Chromatin-bound proteome of naive mouse embryonic stem cells (1 to 293 of 5568)

Naive J1 mouse embryonic stem cells, grown in serum-free medium with LIF and the MEK and GSK3 inhibitors known as 2i, were used to purify chromatin by chromatin aggregation capture. Nuclei were isolated and crosslinked with formaldehyde. Soluble proteins were removed with SDS and urea washes, and the sonicated chromatin was captured on magnetic beads before label-free data-independent acquisition mass spectrometry. The result approximates the set of proteins bound to chromatin, sometimes called the chromatome.

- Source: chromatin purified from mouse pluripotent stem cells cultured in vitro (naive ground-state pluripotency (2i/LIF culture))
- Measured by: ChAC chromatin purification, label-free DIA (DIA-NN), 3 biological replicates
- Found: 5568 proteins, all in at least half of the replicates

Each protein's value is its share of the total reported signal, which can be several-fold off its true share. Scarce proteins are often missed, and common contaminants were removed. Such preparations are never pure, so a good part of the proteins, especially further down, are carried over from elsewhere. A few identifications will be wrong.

Gene	Protein name	Abundance (%)	Found in	Annotated in
H4c1	Histone H4	17	3/3	nucleus and chromosome
H1-2	Histone H1.2	17	3/3	nucleus and chromosome
H2bc18	Histone H2B type 2-B	9.9	3/3	nucleus and chromosome
H2ax	Histone H2AX	7.5	3/3	nucleus and chromosome
H1-5	Histone H1.5	7.3	3/3	nucleus and chromosome
H3c1/H3c2	Histone H3.1	4.7	3/3	nucleus and chromosome
Ncl	Nucleolin	0.96	3/3	nucleus and nucleolus
H2ac4/H2ac6/H2ac7/…	Histone H2A type 1-B	0.78	3/3	nucleus and chromosome
H2az1/H2az2	Histone H2A.Z	0.71	3/3	nucleus and chromosome
Vim	Vimentin	0.65	3/3	cytoplasm and cytoskeleton
H1-1	Histone H1.1	0.6	3/3	nucleus and chromosome
H1-4	Histone H1.4	0.59	3/3	nucleus and chromosome
Hnrnpc	Heterogeneous nuclear ribonucleoproteins C1/C2	0.58	3/3	nucleus
Hnrnpa3	Heterogeneous nuclear ribonucleoprotein A3	0.49	3/3	nucleus
Sfpq	Splicing factor, proline- and glutamine-rich	0.49	3/3	nucleus and cytoplasm
Rps27a	Ubiquitin-ribosomal protein eS31 fusion protein	0.41	3/3	cytoplasm and nucleus
Hnrnpa1	Heterogeneous nuclear ribonucleoprotein A1	0.4	3/3	nucleus and cytoplasm
Lmnb1	Lamin-B1	0.39	3/3	nucleus
Hnrnpm	Heterogeneous nuclear ribonucleoprotein M	0.34	3/3	nucleus
Hnrnpd	Heterogeneous nuclear ribonucleoprotein D0	0.34	3/3	nucleus and cytoplasm
Npm1	Nucleophosmin	0.32	3/3	nucleus and nucleolus
Fbl	rRNA 2'-O-methyltransferase fibrillarin	0.29	3/3	nucleus and nucleolus
Hnrnpa2b1	Heterogeneous nuclear ribonucleoproteins A2/B1	0.29	3/3	nucleus and nucleoplasm
Hnrnpl	Heterogeneous nuclear ribonucleoprotein L	0.28	3/3	nucleus and nucleoplasm
Mybbp1a	Myb-binding protein 1A	0.27	3/3	nucleus and nucleolus
Ddx21	Nucleolar RNA helicase 2	0.25	3/3	nucleus and nucleolus
Hnrnpab	Heterogeneous nuclear ribonucleoprotein A/B	0.23	3/3	nucleus and cytoplasm
Ptbp1	Polypyrimidine tract-binding protein 1	0.23	3/3	nucleus
Rpl4	Large ribosomal subunit protein uL4	0.22	3/3	cytoplasm
Nono	Non-POU domain-containing octamer-binding protein	0.22	3/3	nucleus and nucleolus
Rbmxl1	RNA binding motif protein, X-linked-like-1	0.22	3/3	nucleus
Macroh2a1	Core histone macro-H2A.1	0.21	3/3	nucleus and chromosome
Rpl6	Large ribosomal subunit protein eL6	0.21	3/3	cytoplasm and cytosol
Srsf3	Serine/arginine-rich splicing factor 3	0.2	3/3	nucleus and cytoplasm
Ddx5	Probable ATP-dependent RNA helicase DDX5	0.2	3/3	nucleus and nucleolus
Hnrnpu	Heterogeneous nuclear ribonucleoprotein U	0.19	3/3	nucleus and chromosome
Dhx9	ATP-dependent RNA helicase A	0.19	3/3	nucleus and nucleoplasm
Rpl27	Large ribosomal subunit protein eL27	0.19	3/3	cytoplasm and cytosol
Khdrbs1	KH domain-containing, RNA-binding, signal transduction-associated protein 1	0.17	3/3	nucleus and cytoplasm
Rpl7a	Large ribosomal subunit protein eL8	0.16	3/3	cytoplasm
Sap18	Histone deacetylase complex subunit SAP18	0.15	3/3	nucleus and cytoplasm
Rbmxl2	RNA-binding motif protein, X-linked-like 2	0.15	3/3	
Actb	Actin, cytoplasmic 1	0.15	3/3	cytoplasm and cytoskeleton
Rps6	Small ribosomal subunit protein eS6	0.14	3/3	cytoplasm and nucleus
Rpl18	Large ribosomal subunit protein eL18	0.14	3/3	cytoplasm and cytosol
Hnrnpa0	Heterogeneous nuclear ribonucleoprotein A0	0.14	3/3	nucleus
Nop56	Nucleolar protein 56	0.14	3/3	nucleus and nucleolus
Rsl1d1	Ribosomal L1 domain-containing protein 1	0.13	3/3	nucleus and nucleolus
Hnrnpk	Heterogeneous nuclear ribonucleoprotein K	0.13	3/3	cytoplasm and nucleus
Tubb5	Tubulin beta-5 chain	0.13	3/3	cytoplasm and cytoskeleton
Hmga1	High mobility group protein HMG-I/HMG-Y	0.13	3/3	nucleus and chromosome
Nolc1	Nucleolar and coiled-body phosphoprotein 1	0.13	3/3	nucleus and nucleolus
Nop58	Nucleolar protein 58	0.13	3/3	nucleus and nucleolus
Lmnb2	Lamin-B2	0.12	3/3	nucleus
Rps13	Small ribosomal subunit protein uS15	0.12	3/3	cytoplasm and nucleus
Fus	RNA-binding protein FUS	0.12	3/3	nucleus
L1td1	LINE-1 type transposase domain-containing protein 1	0.12	3/3	
Eef1a1	Elongation factor 1-alpha 1	0.12	3/3	cytoplasm and nucleus
Rpl3	Large ribosomal subunit protein uL3	0.12	3/3	nucleus and nucleolus
Tardbp	TAR DNA-binding protein 43	0.12	3/3	nucleus and cytoplasm
Psip1	PC4 and SFRS1-interacting protein	0.11	3/3	nucleus
Rpl13	Large ribosomal subunit protein eL13	0.11	3/3	cytoplasm
Igf2bp1	Insulin-like growth factor 2 mRNA-binding protein 1	0.11	3/3	nucleus and cytoplasm
Rpl7	Large ribosomal subunit protein uL30	0.11	3/3	cytoplasm
Lbr	Delta(14)-sterol reductase LBR	0.11	3/3	nucleus and cytoplasm
Rpl14	Large ribosomal subunit protein eL14	0.1	3/3	cytoplasm
Raly	RNA-binding protein Raly	0.1	3/3	nucleus
Rps23	Small ribosomal subunit protein uS12	0.1	3/3	cytoplasm and cytosol
Bclaf1	Bcl-2-associated transcription factor 1	0.1	3/3	cytoplasm and nucleus
Fbll1	RNA 2'-O-methyltransferase FBLL1	0.1	3/3	nucleus and nucleolus
Eif4a3	Eukaryotic initiation factor 4A-III	0.1	3/3	nucleus and cytoplasm
Elavl1	ELAV-like protein 1	0.097	3/3	cytoplasm and nucleus
Rpl13a	Large ribosomal subunit protein uL13	0.097	3/3	cytoplasm
Parp1	Poly [ADP-ribose] polymerase 1	0.094	3/3	chromosome and nucleus
Rpl35a	Large ribosomal subunit protein eL33	0.093	3/3	cytoplasm
Dhx15	ATP-dependent RNA helicase DHX15	0.093	3/3	nucleus and nucleolus
Rps18	Small ribosomal subunit protein uS13	0.091	3/3	cytoplasm
Rpl34	Large ribosomal subunit protein eL34	0.088	3/3	cytoplasm and cytosol
Rpl22	Large ribosomal subunit protein eL22	0.088	3/3	cytoplasm
Rps11	Small ribosomal subunit protein uS17	0.085	3/3	cytoplasm and nucleus
Rpl18a	Large ribosomal subunit protein eL20	0.084	3/3	cytoplasm
Srsf7	Serine/arginine-rich splicing factor 7	0.084	3/3	nucleus and cytoplasm
Rpl10a	Large ribosomal subunit protein uL1	0.083	3/3	cytoplasm
Rpl15	Large ribosomal subunit protein eL15	0.081	3/3	cytoplasm
Hnrnph1	Heterogeneous nuclear ribonucleoprotein H	0.081	3/3	nucleus and nucleoplasm
Myef2	Myelin expression factor 2	0.08	3/3	nucleus
Syncrip	Heterogeneous nuclear ribonucleoprotein Q	0.079	3/3	nucleus and nucleoplasm
Lrrc59	Leucine-rich repeat-containing protein 59	0.079	3/3	microsome membrane and endoplasmic reticulum
Nat10	RNA cytidine acetyltransferase	0.078	3/3	nucleus and nucleolus
Rpl12	Large ribosomal subunit protein uL11	0.078	3/3	cytoplasm
H2bu2	H2B.U histone 2	0.077	3/3	nucleus and chromosome
Hnrnpdl	Heterogeneous nuclear ribonucleoprotein D-like	0.077	3/3	nucleus and cytoplasm
Rps9	Small ribosomal subunit protein uS4	0.077	3/3	cytoplasm and nucleus
Utf1	Undifferentiated embryonic cell transcription factor 1	0.077	3/3	nucleus
Rpl28	Large ribosomal subunit protein eL28	0.076	3/3	cytoplasm
Rps8	Small ribosomal subunit protein eS8	0.076	3/3	cytoplasm and membrane
Ptbp2	Polypyrimidine tract-binding protein 2	0.075	3/3	nucleus
Alyref	THO complex subunit 4	0.075	3/3	nucleus and cytoplasm
Rbm14	RNA-binding protein 14	0.075	3/3	nucleus and nucleolus
Rpl35	Large ribosomal subunit protein uL29	0.074	3/3	cytoplasm
Hsp90aa1	Heat shock protein HSP 90-alpha	0.073	3/3	nucleus and cytoplasm
Rpl27a	Large ribosomal subunit protein uL15	0.072	3/3	cytoplasm
Rps3a	Small ribosomal subunit protein eS1	0.071	3/3	cytoplasm and nucleus
Prpf19	Pre-mRNA-processing factor 19	0.07	3/3	nucleus and nucleoplasm
Top2a	DNA topoisomerase 2-alpha	0.07	3/3	cytoplasm and nucleus
Ilf3	Interleukin enhancer-binding factor 3	0.07	3/3	nucleus and nucleolus
Pdcd11	Protein RRP5 homolog	0.069	3/3	nucleus and nucleolus
Rpl23	Large ribosomal subunit protein uL14	0.068	3/3	cytoplasm
Rrs1	Ribosome biogenesis regulatory protein homolog	0.068	3/3	nucleus and nucleolus
Mocs3	Adenylyltransferase and sulfurtransferase MOCS3	0.067	3/3	cytoplasm and cytosol
Fau	Ubiquitin-like FUBI-ribosomal protein eS30 fusion protein	0.067	3/3	nucleus and cytoplasm
Nop2	28S rRNA (cytosine-C(5))-methyltransferase	0.067	3/3	nucleus and nucleolus
Hspa8	Heat shock cognate 71 kDa protein	0.066	3/3	cytoplasm and melanosome
Matr3	Matrin-3	0.066	3/3	nucleus
Nifk	MKI67 FHA domain-interacting nucleolar phosphoprotein	0.065	3/3	nucleus and nucleolus
Gtpbp4	GTP-binding protein 4	0.065	3/3	nucleus and nucleolus
Rpl11	Large ribosomal subunit protein uL5	0.064	3/3	nucleus and nucleolus
Rps4x	Small ribosomal subunit protein eS4	0.064	3/3	cytoplasm and nucleus
Dkc1	H/ACA ribonucleoprotein complex subunit DKC1	0.064	3/3	nucleus and nucleolus
Rrp15	RRP15-like protein	0.064	3/3	
Smarca5	SWI/SNF-related matrix-associated actin-dependent regulator of chromatin subfamily A member 5	0.063	3/3	nucleus and chromosome
Top1	DNA topoisomerase 1	0.063	3/3	nucleus and nucleolus
Tuba1c	Tubulin alpha-1C chain	0.063	3/3	cytoplasm and cytoskeleton
Rpl30	Large ribosomal subunit protein eL30	0.062	3/3	cytoplasm
Nup93	Nuclear pore complex protein Nup93	0.061	3/3	nucleus and nuclear pore complex
Rps25	Small ribosomal subunit protein eS25	0.061	3/3	cytoplasm
Wdr36	WD repeat domain 36	0.06	3/3	
Gapdh	Glyceraldehyde-3-phosphate dehydrogenase	0.06	3/3	cytoplasm and cytosol
Tra2b	Transformer-2 protein homolog beta	0.06	3/3	nucleus
Snu13	NHP2-like protein 1	0.059	3/3	nucleus and nucleolus
Rbm39	RNA-binding protein 39	0.058	3/3	nucleus
Rpl17	Large ribosomal subunit protein uL22	0.058	3/3	cytoplasm
Ran	GTP-binding nuclear protein Ran	0.058	3/3	nucleus and cytoplasm
Safb	Scaffold attachment factor B1	0.057	3/3	nucleus
Rpl24	Large ribosomal subunit protein eL24	0.056	3/3	cytoplasm
U2af2	Splicing factor U2AF 65 kDa subunit	0.055	3/3	nucleus
Rpl23a	Large ribosomal subunit protein uL23	0.055	3/3	cytoplasm and nucleus
Prpf8	Pre-mRNA-processing-splicing factor 8	0.055	3/3	nucleus
Hnrnpf	Heterogeneous nuclear ribonucleoprotein F	0.054	3/3	nucleus and nucleoplasm
Rpl10	Large ribosomal subunit protein uL16	0.054	3/3	cytoplasm
Thrap3	Thyroid hormone receptor-associated protein 3	0.053	3/3	nucleus and nucleoplasm
H2bc12	Histone H2B type 1-K	0.053	3/3	nucleus and chromosome
Ilf2	Interleukin enhancer-binding factor 2	0.053	3/3	nucleus and nucleolus
Tpr	Nucleoprotein TPR	0.053	3/3	nucleus and nuclear pore complex
Ddx18	ATP-dependent RNA helicase DDX18	0.053	3/3	nucleus and nucleolus
Wdr43	WD repeat-containing protein 43	0.053	3/3	nucleus and nucleolus
Rpl21	Large ribosomal subunit protein eL21	0.052	3/3	cytoplasm and cytosol
Rnps1	RNA-binding protein with serine-rich domain 1	0.051	3/3	nucleus and cytoplasm
Ruvbl1	RuvB-like 1	0.051	3/3	nucleus and nucleoplasm
Prpf6	Pre-mRNA-processing factor 6	0.049	3/3	nucleus and nucleoplasm
Ddx27	Probable ATP-dependent RNA helicase DDX27	0.049	3/3	nucleus and nucleolus
Ruvbl2	RuvB-like 2	0.049	3/3	nucleus and nucleoplasm
Sf3b2	Splicing factor 3B subunit 2	0.049	3/3	nucleus
Ddx17	Probable ATP-dependent RNA helicase DDX17	0.049	3/3	nucleus and nucleolus
Hnrnpul2	Heterogeneous nuclear ribonucleoprotein U-like protein 2	0.048	3/3	nucleus
Rps16	Small ribosomal subunit protein uS9	0.048	3/3	cytoplasm and nucleus
Rps7	Small ribosomal subunit protein eS7	0.048	3/3	cytoplasm and cytoskeleton
Mak16	Protein MAK16 homolog	0.048	3/3	nucleus and nucleolus
Tmpo	Lamina-associated polypeptide 2, isoforms alpha/zeta	0.048	3/3	nucleus and chromosome
Son	Protein SON	0.047	3/3	nucleus
Dnttip2	Deoxynucleotidyltransferase terminal-interacting protein 2	0.046	3/3	nucleus and nucleolus
Pabpc1	Polyadenylate-binding protein 1	0.046	3/3	cytoplasm and stress granule
Cbln4	Cerebellin-4	0.046	3/3	secreted and synapse
Tecr	Very-long-chain enoyl-CoA reductase	0.045	3/3	endoplasmic reticulum
Rif1	Telomere-associated protein RIF1	0.045	3/3	nucleus and chromosome
Lrp2	Low-density lipoprotein receptor-related protein 2	0.044	3/3	apical cell membrane and endosome lumen
Edc4	Enhancer of mRNA-decapping protein 4	0.044	3/3	cytoplasm and p-body
Gnl3	Guanine nucleotide-binding protein-like 3	0.044	3/3	nucleus and nucleolus
Rps14	Small ribosomal subunit protein uS11	0.044	3/3	cytoplasm and nucleus
Hnrnpr	Heterogeneous nuclear ribonucleoprotein R	0.044	3/3	
Snrpd2	Small nuclear ribonucleoprotein Sm D2	0.044	3/3	cytoplasm and cytosol
Brix1	Ribosome biogenesis protein BRX1 homolog	0.043	3/3	nucleus and nucleolus
Rpl32	Large ribosomal subunit protein eL32	0.043	3/3	cytoplasm
Hmgn1	Non-histone chromosomal protein HMG-14	0.043	3/3	nucleus and cytoplasm
Rps3	Small ribosomal subunit protein uS3	0.043	3/3	cytoplasm and nucleus
Noc2l	Nucleolar complex protein 2 homolog	0.042	3/3	nucleus and nucleoplasm
Gar1	H/ACA ribonucleoprotein complex subunit 1	0.042	3/3	nucleus and nucleolus
Lin28a	Protein lin-28 homolog A	0.042	3/3	cytoplasm and rough endoplasmic reticulum
Rpl26	Large ribosomal subunit protein uL24	0.042	3/3	cytoplasm
Imp3	U3 small nucleolar ribonucleoprotein protein IMP3	0.042	3/3	nucleus and nucleolus
Poldip3	Polymerase delta-interacting protein 3	0.041	3/3	nucleus and cytoplasm
Rpl19	Large ribosomal subunit protein eL19	0.041	3/3	cytoplasm
Snrnp200	U5 small nuclear ribonucleoprotein 200 kDa helicase	0.041	3/3	nucleus
Rps2	Small ribosomal subunit protein uS5	0.04	3/3	cytoplasm and nucleus
Ybx1	Y-box-binding protein 1	0.04	3/3	cytoplasm and nucleus
Ddx39a	ATP-dependent RNA helicase DDX39A	0.04	3/3	nucleus and cytoplasm
Trim28	Transcription intermediary factor 1-beta	0.039	3/3	nucleus
Fxr1	RNA-binding protein FXR1	0.039	3/3	cytoplasm and cytoplasmic ribonucleoprotein granule
Ranbp2	E3 SUMO-protein ligase RanBP2	0.038	3/3	nucleus and nuclear pore complex
Sf3b1	Splicing factor 3B subunit 1	0.038	3/3	nucleus
Smarcc1	SWI/SNF complex subunit SMARCC1	0.038	3/3	nucleus and cytoplasm
Snrpb	Small nuclear ribonucleoprotein-associated protein B	0.038	3/3	cytoplasm and cytosol
Imp4	U3 small nucleolar ribonucleoprotein protein IMP4	0.038	3/3	nucleus and nucleolus
Bms1	BMS1 homolog, ribosome assembly protein (Yeast)	0.038	3/3	
Erh	Enhancer of rudimentary homolog	0.038	3/3	nucleus
Sf3b3	Splicing factor 3B subunit 3	0.038	3/3	nucleus
Krr1	KRR1 small subunit processome component homolog	0.037	3/3	nucleus and nucleolus
Rpl7l1	Large ribosomal subunit protein uL30-like 1	0.037	3/3	
Rps19	Small ribosomal subunit protein eS19	0.037	3/3	cytoplasm and nucleus
Rrp9	U3 small nucleolar RNA-interacting protein 2	0.037	3/3	nucleus and nucleolus
Rps26	Small ribosomal subunit protein eS26	0.037	3/3	cytoplasm and cytosol
Pes1	Pescadillo homolog	0.037	3/3	nucleus and nucleolus
Ebna1bp2	Probable rRNA-processing protein EBP2	0.037	3/3	nucleus and nucleolus
Uhrf1	E3 ubiquitin-protein ligase UHRF1	0.036	3/3	nucleus
Acin1	Apoptotic chromatin condensation inducer in the nucleus	0.036	3/3	nucleus and nucleoplasm
Rrp1b	Ribosomal RNA processing protein 1 homolog B	0.036	3/3	nucleus and nucleolus
Nop14	Nucleolar protein 14	0.036	3/3	nucleus and nucleolus
Utp14a	U3 small nucleolar RNA-associated protein 14 homolog A	0.036	3/3	nucleus and nucleolus
H1-0	Histone H1.0	0.036	3/3	nucleus and chromosome
Ppan	Suppressor of SWI4 1 homolog	0.035	3/3	nucleus and nucleolus
Rpl37a	Large ribosomal subunit protein eL43	0.035	3/3	cytoplasm
Ptges2	Prostaglandin E synthase 2	0.035	2/3	Golgi and nucleus
Rpl9	Large ribosomal subunit protein uL6	0.035	3/3	cytoplasm
Baz1b	Tyrosine-protein kinase BAZ1B	0.035	3/3	nucleus
Snw1	SNW domain-containing protein 1	0.034	3/3	nucleus
Rpl38	Large ribosomal subunit protein eL38	0.034	3/3	cytoplasm
Chd4	Chromodomain-helicase-DNA-binding protein 4	0.034	3/3	nucleus and cytoplasm
Utp20	Small subunit processome component 20 homolog	0.034	3/3	nucleus and nucleolus
Eftud2	116 kDa U5 small nuclear ribonucleoprotein component	0.033	3/3	nucleus
Hmgn5	High mobility group nucleosome-binding domain-containing protein 5	0.033	2/3	nucleus
Rpf2	Ribosome production factor 2 homolog	0.033	3/3	nucleus and nucleolus
Rbm8a	RNA-binding protein 8A	0.033	3/3	nucleus and cytoplasm
Wdr46	WD repeat-containing protein 46	0.033	3/3	nucleus and nucleolus
Ftsj3	pre-rRNA 2'-O-ribose RNA methyltransferase FTSJ3	0.033	3/3	nucleus and nucleolus
Ddx56	Probable ATP-dependent RNA helicase DDX56	0.033	3/3	nucleus and nucleolus
Pabpn1	Polyadenylate-binding protein 2	0.033	3/3	cytoplasm and nucleus
Cltc	Clathrin heavy chain 1	0.032	3/3	cytoplasmic vesicle membrane and membrane
Rps15a	Small ribosomal subunit protein uS8	0.032	3/3	cytoplasm and nucleus
Pnn	Pinin	0.032	3/3	nucleus and cell junction
Pum3	Pumilio homolog 3	0.032	3/3	nucleus and nucleolus
Hsp90ab1	Heat shock protein HSP 90-beta	0.032	3/3	cytoplasm and melanosome
Nol11	Nucleolar protein 11	0.031	3/3	nucleus and nucleolus
Sall4	Sal-like protein 4	0.031	3/3	cytoplasm and nucleus
Srsf6	Serine/arginine-rich splicing factor 6	0.031	3/3	nucleus
Mphosph10	U3 small nucleolar ribonucleoprotein protein MPP10	0.03	3/3	nucleus and nucleolus
Srrm2	Serine/arginine repetitive matrix protein 2	0.03	3/3	nucleus
Rcc1	Regulator of chromosome condensation	0.03	3/3	nucleus and chromosome
Rps5	Small ribosomal subunit protein uS7	0.03	3/3	cytoplasm and nucleus
Rrp1	Ribosomal RNA processing protein 1 homolog A	0.03	3/3	nucleus and nucleolus
G3bp1	Ras GTPase-activating protein-binding protein 1	0.03	3/3	cytoplasm and cytosol
Fsaf1	40S small subunit processome assembly factor 1	0.03	3/3	chromosome and nucleus
Nup205	Nucleoporin 205	0.03	3/3	
Heatr1	HEAT repeat-containing protein 1	0.03	3/3	
Rps10	Small ribosomal subunit protein eS10	0.03	3/3	cytoplasm and nucleus
Vapa	Vesicle-associated membrane protein-associated protein A	0.03	3/3	endoplasmic reticulum and cell membrane
U2af1	Splicing factor U2AF 35 kDa subunit	0.03	3/3	nucleus
Nol6	Nucleolar protein 6	0.03	3/3	nucleus and nucleolus
Utp18	U3 small nucleolar RNA-associated protein 18 homolog	0.03	3/3	nucleus and nucleolus
Mov10	Putative helicase MOV-10	0.03	3/3	cytoplasm and p-body
Lmna	Prelamin-A/C	0.03	3/3	nucleus and nucleoplasm
Nop16	Nucleolar protein 16	0.029	3/3	nucleus and nucleolus
Cbx3	Chromobox protein homolog 3	0.029	3/3	nucleus
Nup214	Nuclear pore complex protein Nup214	0.029	3/3	nucleus and nuclear pore complex
Ubtf	Nucleolar transcription factor 1	0.029	3/3	nucleus and nucleolus
Ssb	Lupus La protein homolog	0.029	3/3	nucleus
Snrpd1	Small nuclear ribonucleoprotein Sm D1	0.029	3/3	cytoplasm and cytosol
Glyr1	Cytokine-like nuclear factor N-PAC	0.029	3/3	nucleus and chromosome
Eif4a1	Eukaryotic initiation factor 4A-I	0.029	3/3	cytoplasm and perinuclear region
Sf3a1	Splicing factor 3A subunit 1	0.029	3/3	nucleus
Cebpz	CCAAT/enhancer-binding protein zeta	0.028	3/3	nucleus
Bysl	Bystin	0.028	3/3	cytoplasm and nucleus
Rrp12	RRP12-like protein	0.028	3/3	nucleus and nucleolus
Pcbp1	Poly(rC)-binding protein 1	0.028	3/3	nucleus and cytoplasm
Ddx3x	ATP-dependent RNA helicase DDX3X	0.028	3/3	cell membrane and nucleus
Cdk12	Cyclin-dependent kinase 12	0.027	3/3	nucleus
Rbm25	RNA-binding protein 25	0.027	3/3	nucleus and cytoplasm
Rpl29	Large ribosomal subunit protein eL29	0.027	3/3	cytoplasm
Nxf1	Nuclear RNA export factor 1	0.027	3/3	nucleus and nucleoplasm
Nup133	Nuclear pore complex protein Nup133	0.027	3/3	nucleus and nuclear pore complex
Utp4	U3 small nucleolar RNA-associated protein 4 homolog	0.027	3/3	nucleus and nucleolus
Celf1	CUGBP Elav-like family member 1	0.027	3/3	nucleus and cytoplasm
Utp15	U3 small nucleolar RNA-associated protein 15 homolog	0.027	3/3	nucleus and nucleolus
Nvl	Nuclear valosin-containing protein-like	0.027	3/3	nucleus and nucleolus
Cherp	Calcium homeostasis endoplasmic reticulum protein	0.027	3/3	cytoplasm and perinuclear region
Wdr3	WD repeat-containing protein 3	0.027	3/3	nucleus and nucleolus
Pcbp2	Poly(rC)-binding protein 2	0.027	3/3	nucleus and cytoplasm
Sf3b6	Splicing factor 3B subunit 6	0.027	3/3	nucleus
Esrrb	Steroid hormone receptor ERR2	0.026	3/3	nucleus and cytoplasm
Utp3	Something about silencing protein 10	0.026	3/3	nucleus and nucleolus
Mrto4	mRNA turnover protein 4 homolog	0.026	3/3	nucleus and nucleolus
Cdc5l	Cell division cycle 5-like protein	0.026	3/3	nucleus and cytoplasm
Surf6	Surfeit locus protein 6	0.026	3/3	nucleus and nucleoplasm
Srsf1	Serine/arginine-rich splicing factor 1	0.026	3/3	cytoplasm and nucleus
Dcaf13	DDB1- and CUL4-associated factor 13	0.026	3/3	nucleus and nucleolus
Rpl8	Large ribosomal subunit protein uL2	0.026	3/3	cytoplasm
Plrg1	Pleiotropic regulator 1	0.026	3/3	nucleus
Nup155	Nuclear pore complex protein Nup155	0.026	3/3	nucleus and nuclear pore complex
Ppia	Peptidyl-prolyl cis-trans isomerase A	0.026	3/3	cytoplasm and secreted
Aatf	Protein AATF	0.025	3/3	nucleus and nucleolus
Prpf40a	Pre-mRNA-processing factor 40 homolog A	0.025	3/3	nucleus
Tuba4a	Tubulin alpha-4A chain	0.025	3/3	cytoplasm and cytoskeleton
Rpl31	Large ribosomal subunit protein eL31	0.025	3/3	cytoplasm
Mtdh	Protein LYRIC	0.025	3/3	endoplasmic reticulum and nucleus

Core histones and the linker histones H1.2 and H1.5 dominate, with the variants H2A.X, H2A.Z and macroH2A.1 also prominent. Below them are nucleolar proteins (nucleolin, nucleophosmin, fibrillarin, DDX21, NOP56), many hnRNPs and splicing factors, and lamin B1, reflecting RNA-protein complexes and nuclear structures that are retained by crosslinking. Ribosomal proteins and insoluble cytoskeletal proteins such as vimentin also co-purify in this kind of crosslinked preparation.